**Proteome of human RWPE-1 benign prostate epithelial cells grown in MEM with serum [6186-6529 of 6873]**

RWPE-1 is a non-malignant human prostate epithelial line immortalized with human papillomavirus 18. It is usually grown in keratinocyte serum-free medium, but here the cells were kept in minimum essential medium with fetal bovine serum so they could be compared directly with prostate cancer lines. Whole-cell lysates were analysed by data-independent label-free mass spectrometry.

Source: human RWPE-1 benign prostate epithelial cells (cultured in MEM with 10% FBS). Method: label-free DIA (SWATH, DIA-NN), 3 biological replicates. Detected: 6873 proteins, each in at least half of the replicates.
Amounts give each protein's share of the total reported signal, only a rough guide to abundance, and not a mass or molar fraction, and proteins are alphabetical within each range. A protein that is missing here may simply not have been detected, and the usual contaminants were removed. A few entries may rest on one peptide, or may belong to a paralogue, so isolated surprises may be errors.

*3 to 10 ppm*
gene name,name
A2ML1,Alpha-2-macroglobulin-like protein 1
ABCA3,Phospholipid-transporting ATPase ABCA3
ABHD5,1-acylglycerol-3-phosphate O-acyltransferase ABHD5
ABLIM3,Actin-binding LIM protein 3
ACKR3,Atypical chemokine receptor 3
ACP3,Prostatic acid phosphatase
ACTR6,Actin-related protein 6
ADGRG1,Adhesion G-protein coupled receptor G1
ADSS1,Adenylosuccinate synthetase isozyme 1
AFTPH,Aftiphilin
ALAS1,"5-aminolevulinate synthase, non-specific, mitochondrial"
ANKMY2,Ankyrin repeat and MYND domain-containing protein 2
ANKRD49,Ankyrin repeat domain-containing protein 49
ANTXR1,Anthrax toxin receptor 1
ANXA9,Annexin A9
AP1AR,AP-1 complex-associated regulatory protein
AP3S2,AP-3 complex subunit sigma-2
AP5B1,AP-5 complex subunit beta-1
AP5M1,AP-5 complex subunit mu-1
ARAP3,"Arf-GAP with Rho-GAP domain, ANK repeat and PH domain-containing protein 3"
ARID5B,AT-rich interactive domain-containing protein 5B
ARL6,ADP-ribosylation factor-like protein 6
ARSB,Arylsulfatase B
ARSK,Arylsulfatase K
AS3MT,Arsenite methyltransferase
ASMTL,Probable bifunctional dTTP/UTP pyrophosphatase/methyltransferase protein
ASRGL1,Isoaspartyl peptidase/L-asparaginase
ASXL2,Putative Polycomb group protein ASXL2
ATF7,Cyclic AMP-dependent transcription factor ATF-7
ATG12,Ubiquitin-like protein ATG12
ATG14,Beclin 1-associated autophagy-related key regulator
ATG2B,Autophagy-related protein 2 homolog B
ATP13A3,Polyamine-transporting ATPase 13A3
ATP8B1,Phospholipid-transporting ATPase IC
ATP9B,Probable phospholipid-transporting ATPase IIB
AZGP1,Zinc-alpha-2-glycoprotein
B3GNT2,"N-acetyllactosaminide beta-1,3-N-acetylglucosaminyltransferase 2"
BAP1,Ubiquitin carboxyl-terminal hydrolase BAP1
BCR,Breakpoint cluster region protein
BGN,Biglycan
BMI1/PCGF2,Polycomb complex protein BMI-1
BNIP3L,BCL2/adenovirus E1B 19 kDa protein-interacting protein 3-like
BRD1,Bromodomain-containing protein 1
BRF1,Transcription factor IIIB 90 kDa subunit
BTN2A1,Butyrophilin subfamily 2 member A1
C18orf21,UPF0711 protein C18orf21
C19orf12,Protein C19orf12
C1orf174,UPF0688 protein C1orf174
C2orf69,Mitochondrial protein C2orf69
C6orf120,UPF0669 protein C6orf120
CAMKK1,Calcium/calmodulin-dependent protein kinase kinase 1
CAPS,Calcyphosin
CARD6,Caspase recruitment domain-containing protein 6
CCDC117,Coiled-coil domain-containing protein 117
CCDC88A,Girdin
CCDC9B,Coiled-coil domain-containing protein 9B
CDC37L1,Hsp90 co-chaperone Cdc37-like 1
CDK6,Cyclin-dependent kinase 6
CDYL,Chromodomain Y-like protein
CENPL,Centromere protein L
CENPN,Centromere protein N
CENPP,Centromere protein P
CHD1,Chromodomain-helicase-DNA-binding protein 1
CHIC2,Cysteine-rich hydrophobic domain-containing protein 2
CKAP2,Cytoskeleton-associated protein 2
CLCN2,Chloride channel protein 2
CLK4,Dual specificity protein kinase CLK4
CMPK2,"UMP-CMP kinase 2, mitochondrial"
COL4A2,Collagen alpha-2(IV) chain
COQ10B,"Coenzyme Q-binding protein COQ10 homolog B, mitochondrial"
COQ4,"Ubiquinone biosynthesis protein COQ4 homolog, mitochondrial"
COX17,Cytochrome c oxidase copper chaperone
CPEB3,Cytoplasmic polyadenylation element-binding protein 3
CRYAA,Alpha-crystallin A chain
CRYL1,Lambda-crystallin homolog
CTCF,Transcriptional repressor CTCF
CYTH3,Cytohesin-3
DCAF10,DDB1- and CUL4-associated factor 10
DCP2,m7GpppN-mRNA hydrolase
DDHD2,Triacylglycerol hydrolase DDHD2
DMAC2,Distal membrane-arm assembly complex protein 2
DNA2,DNA replication ATP-dependent helicase/nuclease DNA2
DNM1,Dynamin-1
DSCC1,Sister chromatid cohesion protein DCC1
DTWD2,tRNA-uridine aminocarboxypropyltransferase 2
DUS1L,tRNA-dihydrouridine(16/17) synthase [NAD(P)(+)]-like
DYNC2I2,Cytoplasmic dynein 2 intermediate chain 2
EAPP,E2F-associated phosphoprotein
EIF2AK3,Eukaryotic translation initiation factor 2-alpha kinase 3
EIF4ENIF1,Eukaryotic translation initiation factor 4E transporter
ELP5,Elongator complex protein 5
ELP6,Elongator complex protein 6
ENPP5,Ectonucleotide pyrophosphatase/phosphodiesterase family member 5
EPG5,Ectopic P granules protein 5 homolog
EPS8,Epidermal growth factor receptor kinase substrate 8
EXT1,Exostosin-1
FAM117B,Protein FAM117B
FAM210B,"Protein FAM210B, mitochondrial"
FAM234A,Protein FAM234A
FAM76B,Protein FAM76B
FAM83D,Protein FAM83D
FBP1,"Fructose-1,6-bisphosphatase 1"
FHL3,Four and a half LIM domains protein 3
FNBP1,Formin-binding protein 1
FOXP1,Forkhead box protein P1
FRY,Protein furry homolog
FSTL1,Follistatin-related protein 1
GALNT1,Polypeptide N-acetylgalactosaminyltransferase 1
GATM,"Glycine amidinotransferase, mitochondrial"
GBA2,Non-lysosomal glucosylceramidase
GBP4,Guanylate-binding protein 4
GIGYF1,GRB10-interacting GYF protein 1
GJB3,Gap junction beta-3 protein
GPR180,Integral membrane protein GPR180
HAUS4,HAUS augmin-like complex subunit 4
HECA,Headcase protein homolog
HLA-E,"HLA class I histocompatibility antigen, alpha chain E"
HMGB4,High mobility group protein B4
HMGCR,3-hydroxy-3-methylglutaryl-coenzyme A reductase
HPS3,BLOC-2 complex member HPS3
HPS5,BLOC-2 complex member HPS5
HSCB,Iron-sulfur cluster co-chaperone protein HscB
HSPA12A,Heat shock 70 kDa protein 12A
HTT,Huntingtin
IFNGR1,Interferon gamma receptor 1
IMPACT,Protein IMPACT
INCENP,Inner centromere protein
INPP4B,Inositol polyphosphate 4-phosphatase type II
INPP5B,"Type II inositol 1,4,5-trisphosphate 5-phosphatase"
JUN,Transcription factor Jun
KANSL3,KAT8 regulatory NSL complex subunit 3
KATNAL1,Katanin p60 ATPase-containing subunit A-like 1
KBTBD7,Kelch repeat and BTB domain-containing protein 7
KDM4A,Lysine-specific demethylase 4A
KDM6A,Lysine-specific demethylase 6A
KIAA0513,Uncharacterized protein KIAA0513
KIAA1191,Putative monooxygenase p33MONOX
KIF14,Kinesin-like protein KIF14
KIFC3,Kinesin-like protein KIFC3
KLF13,Krueppel-like factor 13
KLRG2,Killer cell lectin-like receptor subfamily G member 2
KRIT1,Krev interaction trapped protein 1
LPGAT1,Acyl-CoA:lysophosphatidylglycerol acyltransferase 1
LRIF1,Ligand-dependent nuclear receptor-interacting factor 1
MACC1,Metastasis-associated in colon cancer protein 1
MACO1,Macoilin
MADD,MAP kinase-activating death domain protein
MAFF,Transcription factor MafF
MAGED1,Melanoma-associated antigen D1
MAP3K5,Mitogen-activated protein kinase kinase kinase 5
MARCKSL1,MARCKS-related protein
MBD4,Methyl-CpG-binding domain protein 4
MBLAC1,Metallo-beta-lactamase domain-containing protein 1
MED26,Mediator of RNA polymerase II transcription subunit 26
MED6,Mediator of RNA polymerase II transcription subunit 6
MEST,Mesoderm-specific transcript homolog protein
METTL2A,tRNA N(3)-cytidine methyltransferase METTL2A
METTL8,"tRNA N(3)-cytidine methyltransferase METTL8, mitochondrial"
MGA,MAX gene-associated protein
MGAT5,"Alpha-1,6-mannosylglycoprotein 6-beta-N-acetylglucosaminyltransferase A"
MIB1,E3 ubiquitin-protein ligase MIB1
MIER3,Mesoderm induction early response protein 3
MKLN1,Muskelin
MKRN2,E3 ubiquitin-protein ligase makorin-2
MLF2,Myeloid leukemia factor 2
MPP1,55 kDa erythrocyte membrane protein
MRFAP1,MORF4 family-associated protein 1
MROH6,Maestro heat-like repeat-containing protein family member 6
MRPS12,Small ribosomal subunit protein uS12m
MT-ATP8,ATP synthase F(0) complex subunit 8
MTCL1,Microtubule cross-linking factor 1
MTHFR,Methylenetetrahydrofolate reductase (NADPH)
MTMR12,Myotubularin-related protein 12
MTRFR,Mitochondrial translation release factor in rescue
MYL6B,Myosin light chain 6B
NBEAL1,Neurobeachin-like protein 1
NBEAL2,Neurobeachin-like protein 2
NCAPD3,Condensin-2 complex subunit D3
NCBP2AS2,Protein NCBP2AS2
NCOA7,Nuclear receptor coactivator 7
NDUFB7,NADH dehydrogenase [ubiquinone] 1 beta subcomplex subunit 7
NEBL,Nebulette
NFAT5,Nuclear factor of activated T-cells 5
NHSL1,NHS-like protein 1
NID1,Nidogen-1
NKTR,NK-tumor recognition protein
NMNAT3,Nicotinamide/nicotinic acid mononucleotide adenylyltransferase 3
NOTCH3,Neurogenic locus notch homolog protein 3
NPNT,Nephronectin
NPRL3,GATOR1 complex protein NPRL3
OSBPL6,Oxysterol-binding protein-related protein 6
OSCP1,Protein OSCP1
P4HTM,Transmembrane prolyl 4-hydroxylase
PACS2,Phosphofurin acidic cluster sorting protein 2
PAK6,Serine/threonine-protein kinase PAK 6
PBX2,Pre-B-cell leukemia transcription factor 2
PDE5A,"cGMP-specific 3',5'-cyclic phosphodiesterase"
PET100,"Protein PET100 homolog, mitochondrial"
PGAP2,Acyltransferase PGAP2
PGK2,Phosphoglycerate kinase 2
PIAS1,E3 SUMO-protein ligase PIAS1
PICK1,PRKCA-binding protein
PIK3R2,Phosphatidylinositol 3-kinase regulatory subunit beta
PIP4P2,"Type 2 phosphatidylinositol 4,5-bisphosphate 4-phosphatase"
PLA2G15,Lysosomal phospholipase A and acyltransferase
PLD1,Phospholipase D1
PLLP,Plasmolipin
PLPP6,Polyisoprenoid diphosphate/phosphate phosphohydrolase PLPP6
PMM1,Phosphomannomutase 1
POLE2,DNA polymerase epsilon subunit 2
PPIL2,RING-type E3 ubiquitin-protein ligase PPIL2
PPP1R11,E3 ubiquitin-protein ligase PPP1R11
PPP1R12C,Protein phosphatase 1 regulatory subunit 12C
PPP1R16A,Protein phosphatase 1 regulatory subunit 16A
PRELID1,"PRELI domain-containing protein 1, mitochondrial"
PRKAB2,5'-AMP-activated protein kinase subunit beta-2
PRKAG2,5'-AMP-activated protein kinase subunit gamma-2
PRMT7,Protein arginine N-methyltransferase 7
PRMT9,Protein arginine N-methyltransferase 9
PSMG4,Proteasome assembly chaperone 4
PXK,PX domain-containing protein kinase-like protein
RAB38,Ras-related protein Rab-38
RAB3IP,Rab-3A-interacting protein
RAPGEF1,Rap guanine nucleotide exchange factor 1
RAPH1,Ras-associated and pleckstrin homology domains-containing protein 1
RBCK1,RanBP-type and C3HC4-type zinc finger-containing protein 1
RC3H2,Roquin-2
RCCD1,RCC1 domain-containing protein 1
RECQL4,ATP-dependent DNA helicase Q4
REPS2,RalBP1-associated Eps domain-containing protein 2
RGP1,RAB6A-GEF complex partner protein 2
RHOD,Rho-related GTP-binding protein RhoD
RNF170,E3 ubiquitin-protein ligase RNF170
RNF185,E3 ubiquitin-protein ligase RNF185
RNF2,E3 ubiquitin-protein ligase RING2
RNPC3,RNA-binding region-containing protein 3
RPAP2,Putative RNA polymerase II subunit B1 CTD phosphatase RPAP2
RRN3,RNA polymerase I-specific transcription initiation factor RRN3
RUFY3,Protein RUFY3
SAMD4B,Protein Smaug homolog 2
SCAI,Protein SCAI
SECISBP2L,Selenocysteine insertion sequence-binding protein 2-like
SEL1L3,Protein sel-1 homolog 3
SETMAR,Histone-lysine N-methyltransferase SETMAR
SH3BP5L,SH3 domain-binding protein 5-like
SHCBP1,SHC SH2 domain-binding protein 1
SHKBP1,SH3KBP1-binding protein 1
SIGIRR,Single Ig IL-1-related receptor
SIK3,Serine/threonine-protein kinase SIK3
SIRPA,Tyrosine-protein phosphatase non-receptor type substrate 1
SLC15A4,Solute carrier family 15 member 4
SLC25A23,Mitochondrial adenyl nucleotide antiporter SLC25A23
SLC25A30,Kidney mitochondrial carrier protein 1
SLC26A2,Sulfate transporter
SLC35B4,Nucleotide sugar transporter SLC35B4
SLC37A3,Sugar phosphate exchanger 3
SLC39A14,Metal cation symporter ZIP14
SLC4A11,Solute carrier family 4 member 11
SLC5A6,Sodium-dependent multivitamin transporter
SMAD5,Mothers against decapentaplegic homolog 5
SMPD2,Sphingomyelin phosphodiesterase 2
SMTN,Smoothelin
SMUG1,Single-strand selective monofunctional uracil DNA glycosylase
SMYD2,N-lysine methyltransferase SMYD2
SNAP91,Clathrin coat assembly protein AP180
SNAPC4,snRNA-activating protein complex subunit 4
SNX14,Sorting nexin-14
SNX29,Sorting nexin-29
SOX9,Transcription factor SOX-9
SP1,Transcription factor Sp1
SPATA20,Spermatogenesis-associated protein 20
SPC24,Kinetochore protein Spc24
SPINDOC,Spindlin interactor and repressor of chromatin-binding protein
SPPL2B,Signal peptide peptidase-like 2B
SRSF8,Serine/arginine-rich splicing factor 8
STRADA,STE20-related kinase adapter protein alpha
SUFU,Suppressor of fused homolog
SULT1E1,Sulfotransferase 1E1
SUMF1,Formylglycine-generating enzyme
SVEP1,"Sushi, von Willebrand factor type A, EGF and pentraxin domain-containing protein 1"
SYNGR3,Synaptogyrin-3
TAF8,Transcription initiation factor TFIID subunit 8
TAF9B,Transcription initiation factor TFIID subunit 9B
TANK,TRAF family member-associated NF-kappa-B activator
TARS3,"Threonine--tRNA ligase 2, cytoplasmic"
TBC1D1,TBC1 domain family member 1
TBC1D20,TBC1 domain family member 20
TBC1D24,TBC1 domain family member 24
TBC1D8,TBC1 domain family member 8
TBC1D8B,TBC1 domain family member 8B
TECPR2,Tectonin beta-propeller repeat-containing protein 2
TFAP2C,Transcription factor AP-2 gamma
TFDP1,Transcription factor Dp-1
TGFB1I1,Transforming growth factor beta-1-induced transcript 1 protein
TGFBR1,TGF-beta receptor type-1
THAP11,THAP domain-containing protein 11
TIMP2,Metalloproteinase inhibitor 2
TK2,"Thymidine kinase 2, mitochondrial"
TLCD1,TLC domain-containing protein 1
TM7SF2,Delta(14)-sterol reductase TM7SF2
TMCO3,Transmembrane and coiled-coil domain-containing protein 3
TMEM102,Transmembrane protein 102
TMEM177,Transmembrane protein 177
TMEM30B,Cell cycle control protein 50B
TMEM51,Transmembrane protein 51
TOPBP1,DNA topoisomerase 2-binding protein 1
TPST2,Protein-tyrosine sulfotransferase 2
TRAF7,E3 ubiquitin-protein ligase TRAF7
TRIM4,E3 ubiquitin-protein ligase TRIM4
TRIO,Triple functional domain protein
TRMT10A,tRNA methyltransferase 10 homolog A
TSEN2,tRNA-splicing endonuclease subunit Sen2
TTC21B,Tetratricopeptide repeat protein 21B
TTC39C,Tetratricopeptide repeat protein 39C
TTC7A,Tetratricopeptide repeat protein 7A
TUBA1A,Tubulin alpha-1A chain
TWNK,Twinkle mtDNA helicase
TXN2,"Thioredoxin, mitochondrial"
UBA7,Ubiquitin-like modifier-activating enzyme 7
UBE2F,NEDD8-conjugating enzyme UBE2F
UBE2J1,Ubiquitin-conjugating enzyme E2 J1
UBE3B,Ubiquitin-protein ligase E3B
UGGT2,UDP-glucose:glycoprotein glucosyltransferase 2
ULK1,Serine/threonine-protein kinase ULK1
ULK3,Serine/threonine-protein kinase ULK3
UPRT,Uracil phosphoribosyltransferase homolog
USP11,Ubiquitin carboxyl-terminal hydrolase 11
USP32,Ubiquitin carboxyl-terminal hydrolase 32
USP54,Ubiquitin carboxyl-terminal hydrolase 54
UTP23,rRNA-processing protein UTP23 homolog
VMA22,Vacuolar ATPase assembly protein VMA22
VPS26C,Vacuolar protein sorting-associated protein 26C
WDR59,GATOR2 complex protein WDR59
WRN,Bifunctional 3'-5' exonuclease/ATP-dependent helicase WRN
WWTR1,WW domain-containing transcription regulator protein 1
XYLT2,Xylosyltransferase 2
YIPF2,Protein YIPF2
ZBTB11,Zinc finger and BTB domain-containing protein 11
ZBTB21,Zinc finger and BTB domain-containing protein 21
ZC3H8,Zinc finger CCCH domain-containing protein 8
ZFY/ZFX,Zinc finger Y-chromosomal protein
ZFYVE26,Zinc finger FYVE domain-containing protein 26
ZKSCAN1,Zinc finger protein with KRAB and SCAN domains 1
ZNF768,Zinc finger protein 768